**CDC8 (Thymidylate kinase) in Saccharomyces cerevisiae [P00572]**

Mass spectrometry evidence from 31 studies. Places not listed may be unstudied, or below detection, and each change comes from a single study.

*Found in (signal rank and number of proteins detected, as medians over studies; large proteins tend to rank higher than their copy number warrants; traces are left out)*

cultured cells: no. 1900 of 3600 (29 studies, middle half 1600 to 2300)

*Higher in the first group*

Zeocin vs untreated, in wild-type cells, in chromatin fraction of alpha-factor G1-arrested Saccharomyces cerevisiae cells: 1.3-fold (n=3)
Hsf1 depletion with Msn2/Msn4 deletion vs wild type, at 42 °C for 60 min, in Saccharomyces cerevisiae cells: 1.8-fold (n=3)
desiccated and rehydrated soluble fraction vs total lysate, in clarified lysate of Saccharomyces cerevisiae BY4742 cells from log-phase culture: 1.5-fold (n=3)

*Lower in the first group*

37 °C for 30 min then recovery at 25 °C vs 25 °C, in soluble fraction of Saccharomyces cerevisiae cultures: 2.4-fold (n=3)
ethanol vs glucose as carbon source, wild type, in Saccharomyces cerevisiae cells: 2.1-fold (n=4)